## Proteins co-purifying with FLAG-tagged EIF4A2 from human cells

Human cells carrying a tetracycline-inducible BirA-FLAG-tagged EIF4A2 were induced and given biotin, and FLAG affinity purifications were compared with those from cells expressing the empty BirA-FLAG construct. EIF4A2 is a DEAD-box RNA helicase and a paralog of EIF4A1. As part of the cap-binding eIF4F complex, it unwinds structure in mRNA 5' leaders so that ribosomes can scan to the start codon.

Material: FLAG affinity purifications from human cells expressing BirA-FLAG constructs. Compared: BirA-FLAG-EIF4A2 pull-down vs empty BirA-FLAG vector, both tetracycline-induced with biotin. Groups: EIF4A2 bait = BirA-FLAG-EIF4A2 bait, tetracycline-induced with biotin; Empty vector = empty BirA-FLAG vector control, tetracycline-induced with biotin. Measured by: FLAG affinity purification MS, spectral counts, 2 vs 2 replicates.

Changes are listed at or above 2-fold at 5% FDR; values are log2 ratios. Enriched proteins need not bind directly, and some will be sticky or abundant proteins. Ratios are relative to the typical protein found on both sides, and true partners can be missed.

Of 819 proteins compared, 27 were enriched.

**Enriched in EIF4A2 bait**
EIF4A2 – Eukaryotic initiation factor 4A-II [Q14240] [+11.0, 2/2 agree]
EIF4G1 – Eukaryotic translation initiation factor 4 gamma 1 [Q04637] [+4.0, 2/2 agree]
DDX3X – ATP-dependent RNA helicase DDX3X [O00571] [+3.5, 2/2 agree]

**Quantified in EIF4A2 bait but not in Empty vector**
PDCD4 – Programmed cell death protein 4 [Q53EL6] [2/2 replicates]
EIF4G3 – Eukaryotic translation initiation factor 4 gamma 3 [O43432] [2/2 replicates]
EIF4G2 – Eukaryotic translation initiation factor 4 gamma 2 [P78344] [2/2 replicates]
EIF3A – Eukaryotic translation initiation factor 3 subunit A [Q14152] [2/2 replicates]
EIF3CL/EIF3C – Eukaryotic translation initiation factor 3 subunit C-like protein [B5ME19] [2/2 replicates]
RPL4 – Large ribosomal subunit protein uL4 [P36578] [2/2 replicates]
DDX21 – Nucleolar RNA helicase 2 [Q9NR30] [2/2 replicates]
EIF3B – Eukaryotic translation initiation factor 3 subunit B [P55884] [2/2 replicates]
RPS8 – Small ribosomal subunit protein eS8 [P62241] [2/2 replicates]
EIF3H – Eukaryotic translation initiation factor 3 subunit H [O15372] [2/2 replicates]
PRRC2C – Protein PRRC2C [Q9Y520] [2/2 replicates]
EDRF1 – Erythroid differentiation-related factor 1 [Q3B7T1] [2/2 replicates]
PPM1G – Protein phosphatase 1G [O15355] [2/2 replicates]
IBTK – Inhibitor of Bruton tyrosine kinase [Q9P2D0] [2/2 replicates]
EIF2A – Eukaryotic translation initiation factor 2A [Q9BY44] [2/2 replicates]
RPL30 – Large ribosomal subunit protein eL30 [P62888] [2/2 replicates]
EIF3F – Eukaryotic translation initiation factor 3 subunit F [O00303] [2/2 replicates]
RPL18 – Large ribosomal subunit protein eL18 [Q07020] [2/2 replicates]
RPL7 – Large ribosomal subunit protein uL30 [P18124] [2/2 replicates]
EIF3L – Eukaryotic translation initiation factor 3 subunit L [Q9Y262] [2/2 replicates]
FXR2 – RNA-binding protein FXR2 [P51116] [2/2 replicates]
RPL35A – Large ribosomal subunit protein eL33 [P18077] [2/2 replicates]
RPL28 – Large ribosomal subunit protein eL28 [P46779] [2/2 replicates]
EIF3E – Eukaryotic translation initiation factor 3 subunit E [P60228] [2/2 replicates]

The co-purifying proteins are dominated by known eIF4A partners: the eIF4G scaffolds EIF4G1, EIF4G2 and EIF4G3, several eIF3 subunits, and PDCD4, an inhibitor that binds eIF4A directly. Ribosomal proteins and other RNA helicases such as DDX3X and DDX21 may be captured indirectly through RNA or translating complexes, not by direct binding.